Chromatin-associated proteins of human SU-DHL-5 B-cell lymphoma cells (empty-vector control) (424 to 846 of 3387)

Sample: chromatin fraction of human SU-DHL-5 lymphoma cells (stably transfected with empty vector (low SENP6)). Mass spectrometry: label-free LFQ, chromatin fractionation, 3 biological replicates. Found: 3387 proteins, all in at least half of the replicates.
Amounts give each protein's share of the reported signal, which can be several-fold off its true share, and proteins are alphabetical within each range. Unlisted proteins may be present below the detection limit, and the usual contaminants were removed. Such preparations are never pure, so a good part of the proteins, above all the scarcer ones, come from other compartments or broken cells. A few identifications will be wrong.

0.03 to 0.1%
  AARS1 Alanine--tRNA ligase, cytoplasmic
  ACTL6A Actin-like protein 6A
  AKR1B1 Aldo-keto reductase family 1 member B1
  ATAD3A ATPase family AAA domain-containing protein 3A
  ATAD5 ATPase family AAA domain-containing protein 5
  ATP5PO ATP synthase peripheral stalk subunit OSCP, mitochondrial
  BCAS2 Pre-mRNA-splicing factor SPF27
  BCLAF1 Bcl-2-associated transcription factor 1
  BLM RecQ-like DNA helicase BLM
  BUB3 Mitotic checkpoint protein BUB3
  C1QBP Complement component 1 Q subcomponent-binding protein, mitochondrial
  CAB39 Calcium-binding protein 39
  CAMK2D Calcium/calmodulin-dependent protein kinase type II subunit delta
  CAND1 Cullin-associated NEDD8-dissociated protein 1
  CAPZA1 F-actin-capping protein subunit alpha-1
  CBX5 Chromobox protein homolog 5
  CCT7 T-complex protein 1 subunit eta
  CDC5L Cell division cycle 5-like protein
  CEBPZ CCAAT/enhancer-binding protein zeta
  CENPF Centromere protein F
  CHAMP1 Chromosome alignment-maintaining phosphoprotein 1
  CHTOP Chromatin target of PRMT1 protein
  CIRBP Cold-inducible RNA-binding protein
  COPB1 Coatomer subunit beta
  CSTF1 Cleavage stimulation factor subunit 1
  CYB5B Cytochrome b5 type B
  DCAF13 DDB1- and CUL4-associated factor 13
  DDX1 ATP-dependent RNA helicase DDX1
  DDX24 ATP-dependent RNA helicase DDX24
  DDX27 Probable ATP-dependent RNA helicase DDX27
  DDX3X/DDX3Y ATP-dependent RNA helicase DDX3X
  DDX42 ATP-dependent RNA helicase DDX42
  DDX47 Probable ATP-dependent RNA helicase DDX47
  DIS3 Exosome complex exonuclease RRP44
  DNAJA2 DnaJ homolog subfamily A member 2
  EBNA1BP2 Probable rRNA-processing protein EBP2
  EDF1 Endothelial differentiation-related factor 1
  EEF1G Elongation factor 1-gamma
  EIF3B Eukaryotic translation initiation factor 3 subunit B
  FKBP1A Peptidyl-prolyl cis-trans isomerase FKBP1A
  FKBP4 Peptidyl-prolyl cis-trans isomerase FKBP4
  GBE1 1,4-alpha-glucan-branching enzyme
  H2BC1 Histone H2B type 1-A
  HADH Hydroxyacyl-coenzyme A dehydrogenase, mitochondrial
  HCFC1 Host cell factor 1
  HINT1 Adenosine 5'-monophosphoramidase HINT1
  HSPA1A/HSPA1B Heat shock 70 kDa protein 1A
  HSPA4 Heat shock 70 kDa protein 4
  HSPE1 10 kDa heat shock protein, mitochondrial
  HSPH1 Heat shock protein 105 kDa
  IMP3 U3 small nucleolar ribonucleoprotein protein IMP3
  IPO5 Importin-5
  LIG1 DNA ligase 1
  LMAN1 Protein ERGIC-53
  LONP1 Lon protease homolog, mitochondrial
  LRRC59 Leucine-rich repeat-containing protein 59
  MAPRE1 Microtubule-associated protein RP/EB family member 1
  MAT2A S-adenosylmethionine synthase isoform type-2
  MOB3A MOB kinase activator 3A
  MRTO4 mRNA turnover protein 4 homolog
  MYBBP1A Myb-binding protein 1A
  MYH10 Myosin-10
  NEDD8 Ubiquitin-like protein NEDD8
  NIFK MKI67 FHA domain-interacting nucleolar phosphoprotein
  NPM3 Nucleoplasmin-3
  NUP54 Nucleoporin p54
  NUP58 Nucleoporin p58/p45
  NUP62 Nuclear pore glycoprotein p62
  NUP93 Nuclear pore complex protein Nup93
  PA2G4 Proliferation-associated protein 2G4
  PARK7 Parkinson disease protein 7
  PCNP PEST proteolytic signal-containing nuclear protein
  PDCD11 Protein RRP5 homolog
  PDHA1 Pyruvate dehydrogenase E1 component subunit alpha, somatic form, mitochondrial
  PEBP1 Phosphatidylethanolamine-binding protein 1
  PIK3R4 Phosphoinositide 3-kinase regulatory subunit 4
  PLCG2 1-phosphatidylinositol 4,5-bisphosphate phosphodiesterase gamma-2
  PNN Pinin
  POLDIP3 Polymerase delta-interacting protein 3
  POU2F2 POU domain, class 2, transcription factor 2
  PPA1 Inorganic pyrophosphatase
  PPM1G Protein phosphatase 1G
  PPP1CA Serine/threonine-protein phosphatase PP1-alpha catalytic subunit
  PRPF3 U4/U6 small nuclear ribonucleoprotein Prp3
  PSMC2 26S proteasome regulatory subunit 7
  PSMD9 26S proteasome non-ATPase regulatory subunit 9
  PSME3 Proteasome activator complex subunit 3
  RAB14 Ras-related protein Rab-14
  RAB6A/RAB6B Ras-related protein Rab-6A
  RACK1 Small ribosomal subunit protein RACK1
  RAD50 DNA repair protein RAD50
  RANGAP1 Ran GTPase-activating protein 1
  RAVER1 Ribonucleoprotein PTB-binding 1
  RBM26 RNA-binding protein 26
  RBM28 RNA-binding protein 28
  RPA2 Replication protein A 32 kDa subunit
  RPL10/RPL10L Large ribosomal subunit protein uL16
  RPL13 Large ribosomal subunit protein eL13
  RPL13A Large ribosomal subunit protein uL13
  RPL19 Large ribosomal subunit protein eL19
  RPL21 Large ribosomal subunit protein eL21
  RPL23 Large ribosomal subunit protein uL14
  RPL23A Large ribosomal subunit protein uL23
  RPL31 Large ribosomal subunit protein eL31
  RPL35 Large ribosomal subunit protein uL29
  RPL5 Large ribosomal subunit protein uL18
  RPS13 Small ribosomal subunit protein uS15
  RPS15A Small ribosomal subunit protein uS8
  RPS2 Small ribosomal subunit protein uS5
  RPS20 Small ribosomal subunit protein uS10
  RPS23 Small ribosomal subunit protein uS12
  RPS25 Small ribosomal subunit protein eS25
  RPS7 Small ribosomal subunit protein eS7
  RPSA Small ribosomal subunit protein uS2
  RTCB RNA-splicing ligase RtcB homolog
  SART1 U4/U6.U5 tri-snRNP-associated protein 1
  SART3 Spliceosome associated factor 3, U4/U6 recycling protein
  SERBP1 SERPINE1 mRNA-binding protein 1
  SERF2 Small EDRK-rich factor 2
  SF3A2 Splicing factor 3A subunit 2
  SF3B6 Splicing factor 3B subunit 6
  SLTM SAFB-like transcription modulator
  SMC3 Structural maintenance of chromosomes protein 3
  SMU1 WD40 repeat-containing protein SMU1
  SNW1 SNW domain-containing protein 1
  SON Protein SON
  ST13/ST13P5/ST13P4 Hsc70-interacting protein
  STMN1 Stathmin
  SYNE1 Nesprin-1
  TAGLN2 Transgelin-2
  TALDO1 Transaldolase
  TOR1AIP1 Torsin-1A-interacting protein 1
  TRIR Telomerase RNA component interacting RNase
  TUFM Elongation factor Tu, mitochondrial
  TXNDC17 Thioredoxin domain-containing protein 17
  UBE2D2 Ubiquitin-conjugating enzyme E2 D2
  USP7 Ubiquitin carboxyl-terminal hydrolase 7
  WBP11 WW domain-binding protein 11
  XPO1 Exportin-1
  YWHAG 14-3-3 protein gamma
  YWHAQ 14-3-3 protein theta
  ZNF207 BUB3-interacting and GLEBS motif-containing protein ZNF207

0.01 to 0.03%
  ABCE1 ATP-binding cassette sub-family E member 1
  ABHD14B Putative protein-lysine deacylase ABHD14B
  ACADM Medium-chain specific acyl-CoA dehydrogenase, mitochondrial
  ACTN4 Alpha-actinin-4
  AIP AH receptor-interacting protein
  AK2 Adenylate kinase 2, mitochondrial
  AKR1A1 Aldo-keto reductase family 1 member A1
  ALDOC Fructose-bisphosphate aldolase C
  ALKBH5 RNA demethylase ALKBH5
  ARGLU1 Arginine and glutamate-rich protein 1
  ARHGDIA Rho GDP-dissociation inhibitor 1
  ARHGEF10 Rho guanine nucleotide exchange factor 10
  ARPC4 Actin-related protein 2/3 complex subunit 4
  ATF1 Cyclic AMP-dependent transcription factor ATF-1
  ATP2A3 Sarcoplasmic/endoplasmic reticulum calcium ATPase 3
  BANF1 Barrier-to-autointegration factor
  BAZ1B Tyrosine-protein kinase BAZ1B
  BOLA2 BolA-like protein 2
  BOP1 Ribosome biogenesis protein BOP1
  BZW1 eIF5-mimic protein 2
  C19orf53 Leydig cell tumor 10 kDa protein homolog
  CALM3/CALM2/CALM1 Calmodulin-3
  CAPZB F-actin-capping protein subunit beta
  CARHSP1 Calcium-regulated heat-stable protein 1
  CBFB Core-binding factor subunit beta
  CCAR1 Cell division cycle and apoptosis regulator protein 1
  CCDC12 Coiled-coil domain-containing protein 12
  CCDC86 Coiled-coil domain-containing protein 86
  CDC37 Hsp90 co-chaperone Cdc37
  CDC42 Cell division control protein 42 homolog
  CENPV Centromere protein V
  CGGBP1 CGG triplet repeat-binding protein 1
  CHCHD3 MICOS complex subunit MIC19
  CHMP1B Charged multivesicular body protein 1b
  CHMP2A Charged multivesicular body protein 2a
  CHMP4A Charged multivesicular body protein 4a
  CHRAC1 Chromatin accessibility complex protein 1
  CLIC4 Chloride intracellular channel protein 4
  CMAS N-acylneuraminate cytidylyltransferase
  CNOT1 CCR4-NOT transcription complex subunit 1
  COPZ1 Coatomer subunit zeta-1
  CPNE3 Copine-3
  CRKL Crk-like protein
  CSTF2 Cleavage stimulation factor subunit 2
  CSTF3 Cleavage stimulation factor subunit 3
  CTBP1 C-terminal-binding protein 1
  CTCF Transcriptional repressor CTCF
  CUL3 Cullin-3
  CWC15 Spliceosome-associated protein CWC15 homolog
  CWC27 Spliceosome-associated protein CWC27 homolog
  CYB5R3 NADH-cytochrome b5 reductase 3
  CYRIB CYFIP-related Rac1 interactor B
  DARS1 Aspartate--tRNA ligase, cytoplasmic
  DDOST Dolichyl-diphosphooligosaccharide--protein glycosyltransferase 48 kDa subunit
  DDX41 Probable ATP-dependent RNA helicase DDX41
  DFFA DNA fragmentation factor subunit alpha
  DNAJB1 DnaJ homolog subfamily B member 1
  DNAJC10 DnaJ homolog subfamily C member 10
  DPYSL2 Dihydropyrimidinase-related protein 2
  EEF1B2 Elongation factor 1-beta
  EIF1AX/EIF1AY Eukaryotic translation initiation factor 1A, X-chromosomal
  EIF2S1 Eukaryotic translation initiation factor 2 subunit 1
  EIF2S3/EIF2S3B Eukaryotic translation initiation factor 2 subunit 3
  EIF4E Eukaryotic translation initiation factor 4E
  ELF1 ETS-related transcription factor Elf-1
  ENO2 Gamma-enolase
  EPRS1 Bifunctional glutamate/proline--tRNA ligase
  ERP29 Endoplasmic reticulum resident protein 29
  ETFA Electron transfer flavoprotein subunit alpha, mitochondrial
  EXOSC4 Exosome complex component RRP41
  EZR Ezrin
  FAM162A Protein FAM162A
  FAM50A Protein FAM50A
  FASN Fatty acid synthase
  FIP1L1 Pre-mRNA 3'-end-processing factor FIP1
  FTSJ3 pre-rRNA 2'-O-ribose RNA methyltransferase FTSJ3
  FUBP3 Far upstream element-binding protein 3
  GALK1 Galactokinase
  GART Trifunctional purine biosynthetic protein adenosine-3
  GATAD2A Transcriptional repressor p66-alpha
  GLO1 Lactoylglutathione lyase
  GPKOW G-patch domain and KOW motifs-containing protein
  GRPEL1 GrpE protein homolog 1, mitochondrial
  GSTO1 Glutathione S-transferase omega-1
  GTF2B Transcription initiation factor IIB
  GTF2F1 General transcription factor IIF subunit 1
  GTPBP4 GTP-binding protein 4
  H3-3A Histone H3.3
  HCLS1 Hematopoietic lineage cell-specific protein
  HDGFL2 Hepatoma-derived growth factor-related protein 2
  HEATR1 HEAT repeat-containing protein 1
  HMGCS1 Hydroxymethylglutaryl-CoA synthase, cytoplasmic
  HUWE1 E3 ubiquitin-protein ligase HUWE1
  ILKAP Integrin-linked kinase-associated serine/threonine phosphatase 2C
  ITPR2 Inositol 1,4,5-trisphosphate-gated calcium channel ITPR2
  KPNA1 Importin subunit alpha-5
  KPNA3 Importin subunit alpha-4
  KPNA4 Importin subunit alpha-3
  LAS1L Ribosomal biogenesis protein LAS1L
  LASP1 LIM and SH3 domain protein 1
  LIMD2 LIM domain-containing protein 2
  LMAN2 Vesicular integral-membrane protein VIP36
  LPXN Leupaxin
  LRPPRC Leucine-rich PPR motif-containing protein, mitochondrial
  LSM4 U6 snRNA-associated Sm-like protein LSm4
  LTA4H Leukotriene A-4 hydrolase
  LUC7L3 Luc7-like protein 3
  MAK16 Protein MAK16 homolog
  MAP4K1 Mitogen-activated protein kinase kinase kinase kinase 1
  MBD2 Methyl-CpG-binding domain protein 2
  MDH1 Malate dehydrogenase, cytoplasmic
  MFAP1 Microfibrillar-associated protein 1
  MIF Macrophage migration inhibitory factor
  MOB1A MOB kinase activator 1A
  MRE11 Double-strand break repair protein MRE11
  MTA1 Metastasis-associated protein MTA1
  MTREX Exosome RNA helicase MTR4
  MTX1 Metaxin-1
  NCBP1 Nuclear cap-binding protein subunit 1
  NCBP2 Nuclear cap-binding protein subunit 2
  NGDN Neuroguidin
  NIP7 60S ribosome subunit biogenesis protein NIP7 homolog
  NKRF NF-kappa-B-repressing factor
  NOC2L Nucleolar complex protein 2 homolog
  NOC3L Nucleolar complex protein 3 homolog
  NOC4L Nucleolar complex protein 4 homolog
  NOL6 Nucleolar protein 6
  NOL7 U3 small nucleolar RNA-associated protein NOL7
  NOL9 Polynucleotide 5'-hydroxyl-kinase NOL9
  NUGGC Nuclear GTPase SLIP-GC
  NUMA1 Nuclear mitotic apparatus protein 1
  NUP107 Nuclear pore complex protein Nup107
  NUP133 Nuclear pore complex protein Nup133
  NUP155 Nuclear pore complex protein Nup155
  NUP188 Nucleoporin NUP188
  NUP214 Nuclear pore complex protein Nup214
  OLA1 Obg-like ATPase 1
  OTUB1 Ubiquitin thioesterase OTUB1
  PAFAH1B2 Platelet-activating factor acetylhydrolase IB subunit alpha2
  PAPSS1 Bifunctional 3'-phosphoadenosine 5'-phosphosulfate synthase 1
  PARN Poly(A)-specific ribonuclease PARN
  PDCD5 Programmed cell death protein 5
  PDCD6IP Programmed cell death 6-interacting protein
  PDIA4 Protein disulfide-isomerase A4
  PELP1 Proline-, glutamic acid- and leucine-rich protein 1
  PFAS Phosphoribosylformylglycinamidine synthase
  PHF5A PHD finger-like domain-containing protein 5A
  PLRG1 Pleiotropic regulator 1
  POLD1 DNA polymerase delta catalytic subunit
  POLD2 DNA polymerase delta subunit 2
  POLE3 DNA polymerase epsilon subunit 3
  POLR2A DNA-directed RNA polymerase II subunit RPB1
  POLR2E DNA-directed RNA polymerases I, II, and III subunit RPABC1
  POLR2G DNA-directed RNA polymerase II subunit RPB7
  PPHLN1 Periphilin-1
  PPIL3 Peptidyl-prolyl cis-trans isomerase-like 3
  PPME1 Protein phosphatase methylesterase 1
  PPP1CB Serine/threonine-protein phosphatase PP1-beta catalytic subunit
  PPP1CC Serine/threonine-protein phosphatase PP1-gamma catalytic subunit
  PPP1R8 Nuclear inhibitor of protein phosphatase 1
  PQBP1 Polyglutamine-binding protein 1
  PRDX3 Thioredoxin-dependent peroxide reductase, mitochondrial
  PRDX6 Peroxiredoxin-6
  PRPF38A Pre-mRNA-splicing factor 38A
  PRPF4 U4/U6 small nuclear ribonucleoprotein Prp4
  PRPF6 Pre-mRNA-processing factor 6
  PSMC1 26S proteasome regulatory subunit 4
  PSMC4 26S proteasome regulatory subunit 6B
  PSMC5 26S proteasome regulatory subunit 8
  PSMC6 26S proteasome regulatory subunit 10B
  PSMD3 26S proteasome non-ATPase regulatory subunit 3
  PSMD4 26S proteasome non-ATPase regulatory subunit 4
  PSMD7 26S proteasome non-ATPase regulatory subunit 7
  PSMD8 26S proteasome non-ATPase regulatory subunit 8
  PSME1 Proteasome activator complex subunit 1
  PSME2 Proteasome activator complex subunit 2
  PTBP3 Polypyrimidine tract-binding protein 3
  PTGES3 Prostaglandin E synthase 3
  PWP2 Periodic tryptophan protein 2 homolog
  RAB1A Ras-related protein Rab-1A
  RAB5C Ras-related protein Rab-5C
  RAB7A Ras-related protein Rab-7a
  RAD21 Double-strand-break repair protein rad21 homolog
  RAD23B UV excision repair protein RAD23 homolog B
  RAD51 DNA repair protein RAD51 homolog 1
  RANBP3 Ran-binding protein 3
  RAP1B/RAP1A/RAP1BL Ras-related protein Rap-1b
  RBM10 RNA-binding protein 10
  RBM12 RNA-binding protein 12
  RBM15 RNA-binding protein 15
  RBM17 Splicing factor 45
  RBM3 RNA-binding protein 3
  RBM33 RNA-binding protein 33
  RFC2 Replication factor C subunit 2
  RFC3 Replication factor C subunit 3
  RFC4 Replication factor C subunit 4
  RFC5 Replication factor C subunit 5
  RNH1 Ribonuclease inhibitor
  RNMT mRNA cap guanine-N(7) methyltransferase
  RPL11 Large ribosomal subunit protein uL5
  RPL12 Large ribosomal subunit protein uL11
  RPL17 Large ribosomal subunit protein uL22
  RPL24 Large ribosomal subunit protein eL24
  RPL26/RPL26L1 Large ribosomal subunit protein uL24
  RPL27 Large ribosomal subunit protein eL27
  RPL28 Large ribosomal subunit protein eL28
  RPL7L1 Ribosomal protein uL30-like
  RPL9 Large ribosomal subunit protein uL6
  RPLP0/RPLP0P6 Large ribosomal subunit protein uL10
  RPLP2 Large ribosomal subunit protein P2
  RPN2 Dolichyl-diphosphooligosaccharide--protein glycosyltransferase subunit 2
  RPRD1B Regulation of nuclear pre-mRNA domain-containing protein 1B
  RPS11 Small ribosomal subunit protein uS17
  RPS24 Small ribosomal subunit protein eS24
  RPS27L Ribosomal protein eS27-like
  RRP1 Ribosomal RNA processing protein 1 homolog A
  RRP12 RRP12-like protein
  RRS1 Ribosome biogenesis regulatory protein homolog
  RTRAF RNA transcription, translation and transport factor protein
  SAE1 SUMO-activating enzyme subunit 1
  SAR1A Small COPII coat GTPase SAR1A
  SEC13 Protein SEC13 homolog
  SEC61A1/SEC61A2 Protein transport protein Sec61 subunit alpha isoform 1
  SEC61B Protein transport protein Sec61 subunit beta
  SEPTIN6 Septin-6
  SEPTIN7 Septin-7
  SEPTIN9 Septin-9
  SMAP Small acidic protein
  SMARCC2 SWI/SNF complex subunit SMARCC2
  SMC2 Structural maintenance of chromosomes protein 2
  SMC4 Structural maintenance of chromosomes protein 4
  SND1 Staphylococcal nuclease domain-containing protein 1
  SNRNP40 U5 small nuclear ribonucleoprotein 40 kDa protein
  SNRPB2 U2 small nuclear ribonucleoprotein B''
  SNRPF Small nuclear ribonucleoprotein F
  SREK1 Splicing regulatory glutamine/lysine-rich protein 1
  SRI Sorcin
  SRSF5 Serine/arginine-rich splicing factor 5
  STAG2 Cohesin subunit SA-2
  STAT3 Signal transducer and activator of transcription 3
  STOML2 Stomatin-like protein 2, mitochondrial
  SUPT5H Transcription elongation factor SPT5
  SWAP70 Switch-associated protein 70
  TBCA Tubulin-specific chaperone A
  TBL3 Transducin beta-like protein 3
  TERF2 Telomeric repeat-binding factor 2
  TFAM Transcription factor A, mitochondrial
  TIAL1 Nucleolysin TIAR
  TLN1 Talin-1
  TMED10 Transmembrane emp24 domain-containing protein 10
  TMEM109 Voltage-gated monoatomic cation channel TMEM109
  TMX1 Thioredoxin-related transmembrane protein 1
  TNPO1 Transportin-1
  TPT1 Translationally-controlled tumor protein
  TRMT1L tRNA (guanine(27)-N(2))-dimethyltransferase
  TSR1 Pre-rRNA-processing protein TSR1 homolog
  TTLL12 Tubulin--tyrosine ligase-like protein 12
  TTN Titin
  TUBA4A Tubulin alpha-4A chain
  UBA2 SUMO-activating enzyme subunit 2
  UBE2I SUMO-conjugating enzyme UBC9
  UBE2N/UBE2NL Ubiquitin-conjugating enzyme E2 N
  UBTF Nucleolar transcription factor 1
  UBXN7 UBX domain-containing protein 7
  USP39 Ubiquitin carboxyl-terminal hydrolase 39
  UTP15 U3 small nucleolar RNA-associated protein 15 homolog
  UTP4 U3 small nucleolar RNA-associated protein 4 homolog
  VDAC1 Non-selective voltage-gated ion channel VDAC1
  VDAC3 Non-selective voltage-gated ion channel VDAC3
  VRK1 Serine/threonine-protein kinase VRK1
  WDR1 WD repeat-containing protein 1
  WDR12 Ribosome biogenesis protein WDR12
  WDR18 WD repeat-containing protein 18
  WDR36 WD repeat-containing protein 36
  WDR43 WD repeat-containing protein 43
  WDR5 WD repeat-containing protein 5
  WDR75 WD repeat-containing protein 75
  WRN Bifunctional 3'-5' exonuclease/ATP-dependent helicase WRN
  YLPM1 YLP motif-containing protein 1
  YTHDC1 YTH domain-containing protein 1
  ZC3H6 Zinc finger CCCH domain-containing protein 6